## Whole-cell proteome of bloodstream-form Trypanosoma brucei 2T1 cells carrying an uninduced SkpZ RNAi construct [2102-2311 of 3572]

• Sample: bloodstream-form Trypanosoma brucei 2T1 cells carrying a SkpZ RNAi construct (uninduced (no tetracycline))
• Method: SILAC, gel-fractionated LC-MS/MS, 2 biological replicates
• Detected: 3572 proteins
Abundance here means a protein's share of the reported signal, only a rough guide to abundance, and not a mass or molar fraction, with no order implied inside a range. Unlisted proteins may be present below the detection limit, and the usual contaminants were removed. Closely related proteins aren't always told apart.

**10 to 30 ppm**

| gene | name |
| --- | --- |
| H2F2 | REH2-associated factor 2 |
| Tb11.02.5410b | ubiquitin activating enzyme, putative |
| Tb11.v5.0364 | Uncharacterized protein |
| Tb11.v5.0553 | ubiquitin hydrolase, putative |
| Tb927.1.1370 | rRNA biogenesis protein, putative |
| Tb927.1.1530 | STE group serine/threonine-protein kinase, putative |
| Tb927.1.4760 | Vacuolar sorting protein 39 domain 1/Vacuolar sorting protein 39 domain 2, putative |
| TB927.1.640 | BRCA2 OB1 domain-containing protein |
| Tb927.1.750 | Metal-binding domain-containing protein |
| Tb927.10.10420 | monothiol glutaredoxin, putative |
| Tb927.10.10630 | hypothetical protein, conserved |
| Tb927.10.11020 | DNA mismatch repair protein MSH2, putative |
| Tb927.10.11180 | Ubiquitin-like modifier-activating enzyme ATG7, putative |
| Tb927.10.1130 | dynein arm light chain, axonemal, putative |
| Tb927.10.12720 | hypothetical protein, conserved |
| Tb927.10.1320 | hypothetical protein, conserved |
| Tb927.10.13250 | hypothetical protein, conserved |
| Tb927.10.13310 | DNA-directed RNA polymerase I subunit RPB5z, putative |
| Tb927.10.13480 | CAMK/CAMKL family protein kinase, putative |
| Tb927.10.13980 | btb/poz domain containing protein, putative |
| Tb927.10.1420 | metallo-peptidase, Clan MG, Family M24 |
| Tb927.10.14300 | MEKK-related kinase 1, putative |
| Tb927.10.14360 | U2 small nuclear ribonucleoprotein 40K |
| Tb927.10.14910 | Sarcalumenin, putative |
| Tb927.10.15210 | nuclear cap binding complex subunit CBP30 |
| Tb927.10.15740 | hypothetical protein, conserved |
| Tb927.10.1980 | hypothetical protein, conserved |
| Tb927.10.2080 | hypothetical protein, conserved |
| Tb927.10.3540 | hypothetical protein, conserved |
| Tb927.10.4010 | hypothetical protein, conserved |
| Tb927.10.420 | Exocyst complex component EXO99 |
| Tb927.10.4250 | ADP-ribosylation factor-like 2, arl2 |
| Tb927.10.4820 | hypothetical protein, conserved |
| Tb927.10.4930 | protein phosphatase 2C, putative |
| Tb927.10.5760 | adenylate kinase, putative |
| Tb927.10.6720 | Plasma-membrane choline transporter, putative |
| Tb927.10.6870 | short-chain dehydrogenase, putative |
| Tb927.10.7770 | hypothetical protein |
| Tb927.10.7790 | ubiquitin fusion degradation protein, putative |
| Tb927.10.7810 | Pre-rRNA-processing protein ESF1, putative |
| Tb927.10.8160 | hypothetical protein, conserved |
| Tb927.10.850 | hook complex protein, conserved |
| Tb927.10.8790 | OTU-like cysteine protease, putative |
| Tb927.10.8830 | Flagellum attachment zone protein 5 |
| Tb927.10.8900 | choline/ethanolamine phosphotransferase (CEPT) |
| Tb927.10.970 | Tetratricopeptide repeat, putative |
| Tb927.10.9990 | non-canonical purine NTP pyrophosphatase, RdgB/HAM1 family, putative |
| Tb927.11.10300 | hypothetical protein, conserved |
| Tb927.11.10900 | Component of motile flagella 9 |
| Tb927.11.11090 | Nucleoporin NUP140 |
| Tb927.11.11100 | glucosamine 6-phosphate N-acetyltransferase |
| Tb927.11.11380 | SUMO-interacting motif-containing protein |
| Tb927.11.11720 | FG-GAP repeat protein, putative |
| Tb927.11.12360 | ankyrin repeat protein, putative |
| Tb927.11.12380 | hypothetical protein, conserved |
| Tb927.11.12560 | hypothetical protein |
| Tb927.11.1270 | Mitochondrial ATP synthase subunit, putative |
| Tb927.11.12860 | cAMP response protein, putative |
| Tb927.11.13010 | hypothetical protein |
| Tb927.11.13060 | translation-associated element 2, putative |
| Tb927.11.1380 | Right handed beta helix region/Periplasmic copper-binding protein (NosD), putative |
| Tb927.11.1390 | class I transcription factor A, subunit 1 |
| Tb927.11.14080 | cyclin 2 |
| Tb927.11.1410 | class I transcription factor A, subunit 3 |
| Tb927.11.15000 | survival of motor neuron (SMN)-like protein |
| Tb927.11.15350 | RNA-binding protein, putative |
| Tb927.11.15640 | mitochondrial RNA binding complex 1 subunit |
| Tb927.11.15690 | U5 snRNP-associated 102 kDa protein, putative |
| Tb927.11.15800 | Cytokinesis initiation factor 1 |
| Tb927.11.16010 | hypothetical protein, conserved |
| Tb927.11.16320 | hypothetical protein, conserved |
| Tb927.11.16600 | exosome-associated protein 2 |
| Tb927.11.16850 | Golgi transport complex subunit 5, putative |
| Tb927.11.2200 | DNA-directed RNA polymerase II, putative |
| Tb927.11.320 | dynein light chain 1, putative |
| Tb927.11.3710 | hypothetical protein, conserved |
| Tb927.11.3920 | hypothetical protein, conserved |
| Tb927.11.4170 | kinetoplastid-specific dual specificity phosphatase, putative |
| Tb927.11.4320 | Uncharacterized ACR, COG1678, putative |
| Tb927.11.580 | lipid-like atypical dual specificity phosphatase, putative |
| Tb927.11.6350 | AAA ATPase, putative |
| Tb927.11.6710 | predicted tetratricopeptide repeat (TPR) protein |
| Tb927.11.6830 | Domain of unknown function(DUF2779), putative |
| Tb927.11.6920 | hypothetical protein, conserved |
| Tb927.11.7430 | hypothetical protein, conserved |
| Tb927.11.7702 | hypothetical protein |
| Tb927.11.7800 | hypothetical protein, conserved |
| Tb927.11.7820 | endonuclease/exonuclease/phosphatase, putative |
| Tb927.11.8080 | btb/poz domain containing protein, putative |
| Tb927.11.8310 | class I transcription factor A, subunit 4 |
| Tb927.11.8890 | DNA-dependent RNA polymerases, putative |
| Tb927.11.9760 | hypothetical protein, conserved |
| Tb927.11.9810 | NUDIX hydrolase 3, putative |
| Tb927.11.9910 | Domain of unknown function (DUF3846)/TPR repeat, putative |
| Tb927.2.2230 | hypothetical protein, conserved |
| Tb927.2.2370 | Vps51/Vps67, putative |
| Tb927.2.2860 | hypothetical protein, conserved |
| Tb927.2.3080 | cytochrome b5-dependent oleate desaturase |
| Tb927.2.3180 | kinetoplast polyadenylation/uridylation factor 1 |
| Tb927.2.3290 | 65 kDa invariant surface glycoprotein |
| Tb927.2.3610 | Mitochondrial ATP synthase subunit, putative |
| Tb927.2.370 | retrotransposon hot spot protein 1 (RHS1), putative |
| Tb927.2.4050 | hypothetical protein, conserved |
| Tb927.2.4390 | endo/exonuclease Mre11 |
| Tb927.2.4445 | hypothetical protein, conserved |
| Tb927.2.4530 | hypothetical protein, conserved |
| Tb927.2.4550 | 2-O-ribose RNA methyltransferase SPB1 homolog |
| Tb927.2.6070 | mitochondrial RNA binding complex 1 subunit |
| Tb927.3.1390 | LMBR1-like membrane protein, putative |
| Tb927.3.2110 | Mitochondrial import inner membrane translocase subunit TIM50 |
| Tb927.3.2410 | Peroxisome biogenesis factor 10 |
| Tb927.3.3110 | Condensin complex subunit 3, putative |
| Tb927.3.3120 | hypothetical protein, conserved |
| Tb927.3.3370 | hypothetical protein, conserved |
| Tb927.3.5280 | spliceosome-associated protein 49, putative |
| Tb927.3.740 | ZFP family member, putative |
| Tb927.4.1660 | mitochondrial carrier protein, putative |
| Tb927.4.2010 | acyl-CoA binding protein, putative |
| Tb927.4.2170 | hypothetical protein, conserved |
| Tb927.4.2430 | Endonuclease/Exonuclease/phosphatase family, putative |
| Tb927.4.2540 | Neural precursor cell-expressed, developmently downregulated 8 |
| Tb927.4.3310 | TPR repeat/SET domain containing protein, putative |
| Tb927.4.3660 | hypothetical protein, conserved |
| Tb927.4.3850 | NLE (NUC135) domain/WD domain, G-beta repeat, putative |
| Tb927.4.3950 | cytoskeleton-associated protein CAP5.5, putative |
| Tb927.4.4460 | adenylyl cyclase |
| Tb927.4.620 | hypothetical protein, conserved |
| Tb927.4.630 | MICOS complex subunit MIC34 |
| Tb927.5.1080 | RNA-binding protein, putative |
| Tb927.5.1590 | hypothetical protein, conserved |
| Tb927.5.1670 | hypothetical protein, conserved |
| Tb927.5.2750 | Alpha/beta hydrolase family, putative |
| Tb927.5.2800 | Beta-lactamase superfamily domain containing protein, putative |
| Tb927.5.3090 | Mitochondrial ATP synthase subunit, putative |
| Tb927.5.3240 | hypothetical protein, conserved |
| Tb927.5.3430 | ubiquitin-activating enzyme E1, putative |
| Tb927.5.3600 | ATP-dependent DEAD/H RNA helicase, putative |
| Tb927.5.390 | 75 kDa invariant surface glycoprotein, putative |
| Tb927.6.1270 | PITH domain-containing protein |
| Tb927.6.1280 | translation initiation factor EIF-2b alpha subunit, putative |
| Tb927.6.1830 | Cleavage stimulation factor subunit 50, putative |
| Tb927.6.1870 | Eukaryotic translation initiation factor 4E-4 |
| Tb927.6.2220 | hypothetical protein, conserved |
| Tb927.6.2440 | Mo25-like, putative |
| Tb927.6.2490 | succinate dehydrogenase subunit 7 |
| Tb927.6.2600 | Protein of unknown function (DUF1077), putative |
| Tb927.6.3160 | splicing factor 3a, putative |
| Tb927.6.3240 | hypothetical protein, conserved |
| Tb927.6.3340 | Domain of unknown function (DUF814), putative |
| Tb927.6.3920 | hypothetical protein, conserved |
| Tb927.6.4330 | hypothetical protein, conserved |
| Tb927.6.5010 | hypothetical protein, conserved |
| Tb927.7.1080 | hypothetical protein, conserved |
| Tb927.7.1090 | SNF2 family N-terminal domain/Ring finger domain containing protein, putative |
| Tb927.7.1170 | RNA-binding protein Y14 |
| Tb927.7.1390 | RNA-binding protein, putative |
| Tb927.7.1500 | Cytosolic Fe-S cluster assembly factor CFD1, putative |
| Tb927.7.2080 | cap guanylyltransferase-methyltransferase 1 |
| Tb927.7.2540 | ubiquitin-protein ligase, putative |
| Tb927.7.2740 | hypothetical protein, conserved |
| Tb927.7.2950 | ATPase family associated with various cellular activities (AAA), putative |
| Tb927.7.4000 | glutathione synthetase, putative |
| Tb927.7.4100 | Domain of unknown function (DUF4201), putative |
| Tb927.7.4670 | ribosomal RNA processing protein 4 |
| Tb927.7.5050 | hypothetical protein, conserved |
| Tb927.7.5460 | exosome-associated protein 3 |
| Tb927.7.5730 | hypothetical protein, conserved |
| Tb927.7.5820 | Monooxygenase, putative |
| Tb927.7.6930 | ATPase, putative |
| Tb927.7.7440 | hypothetical protein, conserved |
| Tb927.7.820 | dynein arm light chain, axonemal, putative |
| Tb927.7.830 | telomerase-associated protein, putative |
| Tb927.8.1410 | pre-rrna-processing protein tsr1 homolog |
| Tb927.8.1945 | hypothetical protein |
| Tb927.8.1950 | hypothetical protein, conserved |
| Tb927.8.2380 | ABC transporter, putative |
| Tb927.8.2620 | SUMO-interacting motif-containing protein |
| Tb927.8.2780 | RNA-binding protein RBP10, putative |
| Tb927.8.2970 | hypothetical protein, conserved |
| Tb927.8.4080 | hypothetical protein, conserved |
| Tb927.8.4230 | hypothetical protein, conserved |
| Tb927.8.4270 | hypothetical protein, conserved |
| Tb927.8.4480 | hypothetical protein, conserved |
| Tb927.8.4620 | small GTP-binding protein Rab7, putative |
| Tb927.8.5740 | proteasome 26S non-ATPase subunit 9, putative |
| Tb927.8.6950 | roadblock/LC7 family member |
| Tb927.8.7200 | Region in Clathrin and VPS, putative |
| Tb927.8.7390 | protein phosphatase 1 |
| Tb927.8.8180 | RNA editing mediator complex protein 4 |
| Tb927.9.10160 | MICOS complex subunit MIC60 |
| Tb927.9.10400 | hypothetical protein, conserved |
| Tb927.9.11140 | hypothetical protein, conserved |
| Tb927.9.11500 | anaphase-promoting complex subunit 2 |
| Tb927.9.11740 | cyclophilin type peptidyl-prolyl cis-trans isomerase, putative |
| Tb927.9.12170 | leucine-rich repeat protein (LRRP), putative |
| Tb927.9.12900 | RNA polymerase-associated protein LEO1, putative |
| Tb927.9.15050 | nexin-dynein regulatory complex 4 |
| Tb927.9.15060 | rRNA processing protein, putative |
| Tb927.9.15490 | ADP-ribosylation factor GTPase activating protein, putative |
| Tb927.9.1610 | CDP-diacylglycerol--inositol 3-phosphatidyltransferase, putative |
| Tb927.9.1710 | hypothetical protein, conserved |
| Tb927.9.2400 | hypothetical protein, conserved |
| Tb927.9.3000 | cytidine deaminase |
| Tb927.9.4230 | fatty acyl CoA synthetase 4 |
| Tb927.9.6430 | Rab geranylgeranyl transferase component A, putative |
| Tb927.9.7760 | DENN (AEX-3) domain containing protein, putative |
| Tb927.9.8520 | hypothetical protein, conserved |
| Tb927.9.9020 | ribosome-interacting GTPase 2, putative |
| Tb927.9.9580 | tubulin tyrosine ligase protein, putative |
| Tb927.9.9750 | membrane- trafficking protein, putative |